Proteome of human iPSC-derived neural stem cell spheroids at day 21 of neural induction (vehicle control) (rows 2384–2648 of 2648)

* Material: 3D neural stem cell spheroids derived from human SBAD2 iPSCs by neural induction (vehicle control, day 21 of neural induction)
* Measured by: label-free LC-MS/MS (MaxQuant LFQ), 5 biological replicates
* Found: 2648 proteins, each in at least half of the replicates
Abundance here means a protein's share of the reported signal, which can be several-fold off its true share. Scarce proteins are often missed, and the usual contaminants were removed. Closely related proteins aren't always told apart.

Gene name	Accession	Description	Share (ppm)	Detected in
GSPT2	Q8IYD1	Eukaryotic peptide chain release factor GTP-binding subunit ERF3B	18	5/5
GPCPD1	Q9NPB8	Glycerophosphocholine phosphodiesterase GPCPD1	18	4/5
GMPR2	Q9P2T1	GMP reductase 2	18	3/5
EPHX2	P34913	Bifunctional epoxide hydrolase 2	18	4/5
FTSJ3	Q8IY81	pre-rRNA 2'-O-ribose RNA methyltransferase FTSJ3	18	3/5
ATP2B4	P23634	Plasma membrane calcium-transporting ATPase 4	18	4/5
VAV2	P52735	Guanine nucleotide exchange factor VAV2	18	5/5
AMPD2	Q01433	AMP deaminase 2	18	4/5
GOLM1	Q8NBJ4	Golgi membrane protein 1	18	4/5
FAH	P16930	Fumarylacetoacetase	18	4/5
CCDC6	Q16204	Coiled-coil domain-containing protein 6	18	5/5
RAB3A	P20336	Ras-related protein Rab-3A	18	4/5
DAP3	P51398	Small ribosomal subunit protein mS29	18	4/5
VANGL2	Q9ULK5	Vang-like protein 2	18	5/5
FAM3C	Q92520	Protein FAM3C	18	3/5
MIA3	Q5JRA6	Transport and Golgi organization protein 1 homolog	18	3/5
MTCH1	Q9NZJ7	Mitochondrial carrier homolog 1	18	3/5
CGGBP1	Q9UFW8	CGG triplet repeat-binding protein 1	18	4/5
CORO7	P57737	Coronin-7	18	5/5
PDPR	Q8NCN5	Pyruvate dehydrogenase phosphatase regulatory subunit, mitochondrial	18	4/5
SUPT4H1	P63272	Transcription elongation factor SPT4	18	4/5
LIMA1	Q9UHB6	LIM domain and actin-binding protein 1	18	3/5
CA2	P00918	Carbonic anhydrase 2	17	5/5
NDUFS7	O75251	NADH dehydrogenase [ubiquinone] iron-sulfur protein 7, mitochondrial	17	5/5
ANAPC1	Q9H1A4	Anaphase-promoting complex subunit 1	17	4/5
TMED1	Q13445	Transmembrane emp24 domain-containing protein 1	17	4/5
AS3MT	Q9HBK9	Arsenite methyltransferase	17	4/5
BCAM	P50895	Basal cell adhesion molecule	17	4/5
LRBA	P50851	Lipopolysaccharide-responsive and beige-like anchor protein	17	4/5
ANKHD1	Q8IWZ3	Ankyrin repeat and KH domain-containing protein 1	17	3/5
SRGAP3	O43295	SLIT-ROBO Rho GTPase-activating protein 3	17	4/5
LANCL2	Q9NS86	LanC-like protein 2	17	4/5
YARS2	Q9Y2Z4	Tyrosine--tRNA ligase, mitochondrial	17	4/5
NME7	Q9Y5B8	Nucleoside diphosphate kinase homolog 7	17	4/5
ATP6V0A1	Q93050	V-type proton ATPase 116 kDa subunit a 1	17	5/5
METTL3	Q86U44	N(6)-adenosine-methyltransferase catalytic subunit METTL3	17	3/5
RAP2B/RAP2A	P61225	Ras-related protein Rap-2b	17	5/5
AKAP8	O43823	A-kinase anchor protein 8	17	4/5
EIF2AK2	P19525	Interferon-induced, double-stranded RNA-activated protein kinase	17	3/5
PPIL3	Q9H2H8	Peptidyl-prolyl cis-trans isomerase-like 3	17	5/5
KIF15	Q9NS87	Kinesin-like protein KIF15	17	3/5
PDCL3	Q9H2J4	Phosducin-like protein 3	17	4/5
ATG4B	Q9Y4P1	Cysteine protease ATG4B	17	4/5
ABR	Q12979	Active breakpoint cluster region-related protein	17	5/5
INTS3	Q68E01	Integrator complex subunit 3	17	3/5
GYS1	P13807	Glycogen [starch] synthase, muscle	17	4/5
GRWD1	Q9BQ67	Glutamate-rich WD repeat-containing protein 1	17	3/5
EIF2B3	Q9NR50	Translation initiation factor eIF2B subunit gamma	17	5/5
SNAP29	O95721	Synaptosomal-associated protein 29	17	5/5
POLDIP2	Q9Y2S7	Polymerase delta-interacting protein 2	17	5/5
RIF1	Q5UIP0	Telomere-associated protein RIF1	17	3/5
BTBD8	Q5XKL5	BTB/POZ domain-containing protein 8	17	3/5
PBX1	P40424	Pre-B-cell leukemia transcription factor 1	17	4/5
MPDZ	O75970	Multiple PDZ domain protein	16	3/5
PALM	O75781	Paralemmin-1	16	3/5
HSPA14	Q0VDF9	Heat shock 70 kDa protein 14	16	5/5
GMPPB	Q9Y5P6	Mannose-1-phosphate guanylyltransferase catalytic subunit beta	16	4/5
DNTTIP2	Q5QJE6	Deoxynucleotidyltransferase terminal-interacting protein 2	16	3/5
HAGH	Q16775	Hydroxyacylglutathione hydrolase, mitochondrial	16	3/5
RAB2B	Q8WUD1	Ras-related protein Rab-2B	16	5/5
PRPS2	P11908	Ribose-phosphate pyrophosphokinase 2	16	4/5
DCTD	P32321	Deoxycytidylate deaminase	16	3/5
BRD2	P25440	Bromodomain-containing protein 2	16	4/5
MRPS35	P82673	Small ribosomal subunit protein mS35	16	5/5
ZFP91	Q96JP5	E3 ubiquitin-protein ligase ZFP91	16	4/5
CLUH	O75153	Clustered mitochondria protein homolog	16	3/5
LDAH	Q9H6V9	Lipid droplet-associated hydrolase	16	3/5
RBM4B	Q9BQ04	RNA-binding protein 4B	16	3/5
ABCD3	P28288	ATP-binding cassette sub-family D member 3	16	5/5
MLH1	P40692	DNA mismatch repair protein Mlh1	16	3/5
MRPS18B	Q9Y676	Small ribosomal subunit protein mS40	16	3/5
ARPC5L	Q9BPX5	Actin-related protein 2/3 complex subunit 5-like protein	16	3/5
ASF1B	Q9NVP2	Histone chaperone ASF1B	16	3/5
ARHGEF7	Q14155	Rho guanine nucleotide exchange factor 7	16	3/5
ANAPC7	Q9UJX3	Anaphase-promoting complex subunit 7	16	4/5
TCF12	Q99081	Transcription factor 12	16	4/5
NRCAM	Q92823	Neuronal cell adhesion molecule	16	3/5
CHN1	P15882	N-chimaerin	16	4/5
AAMDC	Q9H7C9	Mth938 domain-containing protein	16	3/5
ZC3HAV1	Q7Z2W4	Zinc finger CCCH-type antiviral protein 1	16	3/5
DCK	P27707	Deoxycytidine kinase	15	5/5
TACO1	Q9BSH4	Translational activator of cytochrome c oxidase 1	15	3/5
RPRD2	Q5VT52	Regulation of nuclear pre-mRNA domain-containing protein 2	15	3/5
ARF6	P62330	ADP-ribosylation factor 6	15	4/5
ARIH1	Q9Y4X5	E3 ubiquitin-protein ligase ARIH1	15	3/5
MRPL39	Q9NYK5	Large ribosomal subunit protein mL39	15	5/5
EDC3	Q96F86	Enhancer of mRNA-decapping protein 3	15	3/5
KLC4	Q9NSK0	Kinesin light chain 4	15	3/5
CHP1	Q99653	Calcineurin B homologous protein 1	15	5/5
BOP1	Q14137	Ribosome biogenesis protein BOP1	15	5/5
MTOR	P42345	Serine/threonine-protein kinase mTOR	15	4/5
PTPRS	Q13332	Receptor-type tyrosine-protein phosphatase S	15	3/5
RSL1D1	O76021	Ribosomal L1 domain-containing protein 1	15	5/5
SLIT2	O94813	Slit homolog 2 protein	15	3/5
WDR33	Q9C0J8	pre-mRNA 3' end processing protein WDR33	15	3/5
IDH3A	P50213	Isocitrate dehydrogenase [NAD] subunit alpha, mitochondrial	15	4/5
GDPD1	Q8N9F7	Lysophospholipase D GDPD1	15	4/5
CISD2	Q8N5K1	CDGSH iron-sulfur domain-containing protein 2	15	4/5
MFGE8	Q08431	Lactadherin	15	3/5
RMDN1	Q96DB5	Regulator of microtubule dynamics protein 1	15	4/5
IPO11	Q9UI26	Importin-11	15	3/5
ZMYM3	Q14202	Zinc finger MYM-type protein 3	15	3/5
PWP2	Q15269	Periodic tryptophan protein 2 homolog	14	4/5
GGA2	Q9UJY4	ADP-ribosylation factor-binding protein GGA2	14	4/5
NDUFA2	O43678	NADH dehydrogenase [ubiquinone] 1 alpha subcomplex subunit 2	14	5/5
ADI1	Q9BV57	Acireductone dioxygenase	14	3/5
HDHD2	Q9H0R4	Haloacid dehalogenase-like hydrolase domain-containing protein 2	14	5/5
SLC25A4	P12235	ADP/ATP translocase 1	14	5/5
APP	P05067	Amyloid-beta precursor protein	14	3/5
TUBGCP2	Q9BSJ2	Gamma-tubulin complex component 2	14	5/5
SRPRA	P08240	Signal recognition particle receptor subunit alpha	14	3/5
LMAN2L	Q9H0V9	VIP36-like protein	14	3/5
PPP2R5C	Q13362	Serine/threonine-protein phosphatase 2A 56 kDa regulatory subunit gamma isoform	14	4/5
HSPA4L	O95757	Heat shock 70 kDa protein 4L	14	4/5
PGM2L1	Q6PCE3	Glucose 1,6-bisphosphate synthase	14	5/5
HSP90AB2P	Q58FF8	Putative heat shock protein HSP 90-beta 2	14	4/5
CHAF1A	Q13111	Chromatin assembly factor 1 subunit A	14	3/5
SGSH	P51688	N-sulphoglucosamine sulphohydrolase	14	3/5
MAPK3	P27361	Mitogen-activated protein kinase 3	14	3/5
CEBPZ	Q03701	CCAAT/enhancer-binding protein zeta	14	3/5
SAAL1	Q96ER3	Protein SAAL1	14	4/5
DDX41	Q9UJV9	Probable ATP-dependent RNA helicase DDX41	14	4/5
DDI2	Q5TDH0	Protein DDI1 homolog 2	14	5/5
UBE2L6	O14933	Ubiquitin/ISG15-conjugating enzyme E2 L6	14	3/5
CRTC1	Q6UUV9	CREB-regulated transcription coactivator 1	14	4/5
DNASE2	O00115	Deoxyribonuclease-2-alpha	13	3/5
GINS3	Q9BRX5	DNA replication complex GINS protein PSF3	13	5/5
NOL6	Q9H6R4	Nucleolar protein 6	13	4/5
UNC45A	Q9H3U1	Protein unc-45 homolog A	13	3/5
SRGAP2/SRGAP2C/SRGAP2B	O75044	SLIT-ROBO Rho GTPase-activating protein 2	13	4/5
RABEP1	Q15276	Rab GTPase-binding effector protein 1	13	3/5
GOLGA2	Q08379	Golgin subfamily A member 2	13	4/5
GOLGA7	Q7Z5G4	Golgin subfamily A member 7	13	3/5
ATXN3	P54252	Ataxin-3	13	5/5
PARVA	Q9NVD7	Alpha-parvin	13	3/5
SMARCAD1	Q9H4L7	SWI/SNF-related matrix-associated actin-dependent regulator of chromatin subfamily A containing DEAD/H box 1	13	3/5
FAM107B	Q9H098	Protein FAM107B	13	3/5
CDS2	O95674	Phosphatidate cytidylyltransferase 2	13	4/5
STUB1	Q9UNE7	E3 ubiquitin-protein ligase CHIP	13	5/5
EYA3	Q99504	Protein phosphatase EYA3	13	3/5
CDC73	Q6P1J9	Parafibromin	13	3/5
FBXO22	Q8NEZ5	F-box only protein 22	13	3/5
SMYD3	Q9H7B4	Histone-lysine N-methyltransferase SMYD3	13	3/5
GSTK1	Q9Y2Q3	Glutathione S-transferase kappa 1	13	3/5
CYP51A1	Q16850	Lanosterol 14-alpha demethylase	13	3/5
GCDH	Q92947	Glutaryl-CoA dehydrogenase, mitochondrial	13	4/5
PPCS	Q9HAB8	Phosphopantothenate--cysteine ligase	13	3/5
PAAF1	Q9BRP4	Proteasomal ATPase-associated factor 1	13	4/5
NUF2	Q9BZD4	Kinetochore protein Nuf2	13	4/5
RASA1	P20936	Ras GTPase-activating protein 1	13	4/5
CMTR1	Q8N1G2	Cap-specific mRNA (nucleoside-2'-O-)-methyltransferase 1	13	4/5
GTF2B	Q00403	Transcription initiation factor IIB	12	3/5
NEO1	Q92859	Neogenin	12	3/5
TMEM209	Q96SK2	Transmembrane protein 209	12	3/5
DMD	P11532	Dystrophin	12	3/5
SDHB	P21912	Succinate dehydrogenase [ubiquinone] iron-sulfur subunit, mitochondrial	12	4/5
SMN1	Q16637	Survival motor neuron protein	12	3/5
MRPL44	Q9H9J2	Large ribosomal subunit protein mL44	12	4/5
MRPL38	Q96DV4	Large ribosomal subunit protein mL38	12	3/5
TM7SF2	O76062	Delta(14)-sterol reductase TM7SF2	12	4/5
NUDT3	O95989	Diphosphoinositol polyphosphate phosphohydrolase 1	12	3/5
NADK2	Q4G0N4	NAD kinase 2, mitochondrial	12	3/5
UBE2D1/UBE2D4	P51668	Ubiquitin-conjugating enzyme E2 D1	12	3/5
UBE2G2	P60604	Ubiquitin-conjugating enzyme E2 G2	12	3/5
NDUFAF3	Q9BU61	NADH dehydrogenase [ubiquinone] 1 alpha subcomplex assembly factor 3	12	3/5
DNMT3B	Q9UBC3	DNA (cytosine-5)-methyltransferase 3B	12	4/5
MRPS28	Q9Y2Q9	Small ribosomal subunit protein bS1m	12	3/5
MRPS25	P82663	Small ribosomal subunit protein mS25	12	3/5
ATG3	Q9NT62	Ubiquitin-like-conjugating enzyme ATG3	12	3/5
TTC9C	Q8N5M4	Tetratricopeptide repeat protein 9C	12	3/5
MOV10	Q9HCE1	Helicase MOV-10	12	3/5
PPM1A	P35813	Protein phosphatase 1A	12	3/5
ACTR10	Q9NZ32	Actin-related protein 10	12	3/5
ATM	Q13315	Serine-protein kinase ATM	11	4/5
POLR2J/POLR2J3/POLR2J2	P52435	DNA-directed RNA polymerase II subunit RPB11-a	11	4/5
DHRS7	Q9Y394	Dehydrogenase/reductase SDR family member 7	11	3/5
PYCR3	Q53H96	Pyrroline-5-carboxylate reductase 3	11	3/5
MTTP	P55157	Microsomal triglyceride transfer protein large subunit	11	3/5
SAP130	Q9H0E3	Histone deacetylase complex subunit SAP130	11	3/5
MINPP1	Q9UNW1	Multiple inositol polyphosphate phosphatase 1	11	4/5
SAP30BP	Q9UHR5	SAP30-binding protein	11	3/5
STRN4	Q9NRL3	Striatin-4	11	3/5
CROT	Q9UKG9	Peroxisomal carnitine O-octanoyltransferase	11	3/5
FADS1	O60427	Acyl-CoA (8-3)-desaturase	11	3/5
MRPS2	Q9Y399	Small ribosomal subunit protein uS2m	11	3/5
PDE6D	O43924	Retinal rod rhodopsin-sensitive cGMP 3',5'-cyclic phosphodiesterase subunit delta	11	4/5
C2CD5	Q86YS7	C2 domain-containing protein 5	11	3/5
ABRAXAS2	Q15018	BRISC complex subunit Abraxas 2	11	3/5
ARMT1	Q9H993	Damage-control phosphatase ARMT1	11	3/5
GPKOW	Q92917	G-patch domain and KOW motifs-containing protein	11	3/5
C11orf98	E9PRG8	Uncharacterized protein C11orf98	11	3/5
ZNF219	Q9P2Y4	Zinc finger protein 219	11	3/5
DNAJC11	Q9NVH1	DnaJ homolog subfamily C member 11	11	3/5
LSAMP	Q13449	Limbic system-associated membrane protein	11	3/5
NDUFB1	O75438	NADH dehydrogenase [ubiquinone] 1 beta subcomplex subunit 1	11	3/5
YTHDF1	Q9BYJ9	YTH domain-containing family protein 1	11	3/5
GRIPAP1	Q4V328	GRIP1-associated protein 1	11	3/5
MAPKAPK3	Q16644	MAP kinase-activated protein kinase 3	11	3/5
COA3	Q9Y2R0	Cytochrome c oxidase assembly factor 3 homolog, mitochondrial	10	3/5
PHYHIPL	Q96FC7	Phytanoyl-CoA hydroxylase-interacting protein-like	10	3/5
CCDC88A	Q3V6T2	Girdin	10	3/5
NENF	Q9UMX5	Neudesin	10	4/5
DIS3L2	Q8IYB7	DIS3-like exonuclease 2	10	3/5
POLR2G	P62487	DNA-directed RNA polymerase II subunit RPB7	10	3/5
NDUFB3	O43676	NADH dehydrogenase [ubiquinone] 1 beta subcomplex subunit 3	10	3/5
TRIOBP	Q9H2D6	TRIO and F-actin-binding protein	10	3/5
SOX1	O00570	Transcription factor SOX-1	10	3/5
COASY	Q13057	Bifunctional coenzyme A synthase	10	4/5
FANCI	Q9NVI1	Fanconi anemia group I protein	10	3/5
AK4	P27144	Adenylate kinase 4, mitochondrial	10	3/5
MRPL9	Q9BYD2	Large ribosomal subunit protein bL9m	10	3/5
FAM118B	Q9BPY3	Protein FAM118B	10	3/5
DARS2	Q6PI48	Aspartate--tRNA ligase, mitochondrial	10	4/5
CPSF4	O95639	Cleavage and polyadenylation specificity factor subunit 4	10	3/5
LAMTOR3	Q9UHA4	Ragulator complex protein LAMTOR3	10	3/5
ARIH2	O95376	E3 ubiquitin-protein ligase ARIH2	10	3/5
GPC6	Q9Y625	Glypican-6	9.9	3/5
PMF1	Q6P1K2	Polyamine-modulated factor 1	9.9	3/5
TJP2	Q9UDY2	Tight junction protein 2	9.8	3/5
SERPINB6	P35237	Serpin B6	9.7	3/5
UBA5	Q9GZZ9	Ubiquitin-like modifier-activating enzyme 5	9.7	3/5
DAXX	Q9UER7	Death domain-associated protein 6	9.7	3/5
TELO2	Q9Y4R8	Telomere length regulation protein TEL2 homolog	9.6	3/5
ABCF2	Q9UG63	ATP-binding cassette sub-family F member 2	9.5	3/5
RAMAC	Q9BTL3	RNA guanine-N7 methyltransferase activating subunit	9.5	3/5
MCCC1	Q96RQ3	Methylcrotonoyl-CoA carboxylase subunit alpha, mitochondrial	9.3	3/5
AACS	Q86V21	Acetoacetyl-CoA synthetase	9.2	3/5
IQGAP2	Q13576	Ras GTPase-activating-like protein IQGAP2	9.1	3/5
F11R	Q9Y624	Junctional adhesion molecule A	8.9	3/5
VPS25	Q9BRG1	Vacuolar protein-sorting-associated protein 25	8.9	5/5
RBM42	Q9BTD8	RNA-binding protein 42	8.9	3/5
CSNK1A1	P48729	Casein kinase I isoform alpha	8.9	3/5
EIF2B5	Q13144	Translation initiation factor eIF2B subunit epsilon	8.8	3/5
UBE4A	Q14139	Ubiquitin conjugation factor E4 A	8.7	3/5
CCDC22	O60826	Coiled-coil domain-containing protein 22	8.6	3/5
PKN1	Q16512	Serine/threonine-protein kinase N1	8.6	3/5
APOE	P02649	Apolipoprotein E	8.5	3/5
CDK9	P50750	Cyclin-dependent kinase 9	8.5	3/5
NGDN	Q8NEJ9	Neuroguidin	8.4	3/5
NDUFA12	Q9UI09	NADH dehydrogenase [ubiquinone] 1 alpha subcomplex subunit 12	8.3	4/5
AGO1	Q9UL18	Protein argonaute-1	8.2	3/5
TBCC	Q15814	Tubulin-specific chaperone C	8.2	3/5
STRN	O43815	Striatin	8.2	3/5
BCKDHB	P21953	2-oxoisovalerate dehydrogenase subunit beta, mitochondrial	8	3/5
NR6A1	Q15406	Nuclear receptor subfamily 6 group A member 1	8	3/5
GAR1	Q9NY12	H/ACA ribonucleoprotein complex subunit 1	7.7	3/5
GSTZ1	O43708	Maleylacetoacetate isomerase	7.6	3/5
VPS36	Q86VN1	Vacuolar protein-sorting-associated protein 36	7.6	3/5
SNF8	Q96H20	Vacuolar-sorting protein SNF8	7.3	3/5
CLN5	O75503	Bis(monoacylglycero)phosphate synthase CLN5	7.3	3/5
INTS11	Q5TA45	Integrator complex subunit 11	7.2	3/5
GSDME	O60443	Gasdermin-E	6.9	3/5
WDR54	Q9H977	WD repeat-containing protein 54	6.8	3/5
LEMD2	Q8NC56	LEM domain-containing protein 2	6.7	3/5
GATD1	Q8NB37	Glutamine amidotransferase-like class 1 domain-containing protein 1	6.7	3/5
MDN1	Q9NU22	Midasin	6.6	4/5
GLB1	P16278	Beta-galactosidase	6.5	3/5
TMEM263	Q8WUH6	Transmembrane protein 263	6.4	3/5
NOP2	P46087	28S rRNA (cytosine(4447)-C(5))-methyltransferase	6.1	3/5
WDR73	Q6P4I2	Integrator complex assembly factor WDR73	5.9	3/5
RPE/RPEL1	Q96AT9	Ribulose-phosphate 3-epimerase	5.9	3/5
TOLLIP	Q9H0E2	Toll-interacting protein	5.4	3/5
VPS8	Q8N3P4	Vacuolar protein sorting-associated protein 8 homolog	5.2	3/5
KRT19	P08727	Keratin, type I cytoskeletal 19	4.4	3/5
PRIM1	P49642	DNA primase small subunit	4.3	3/5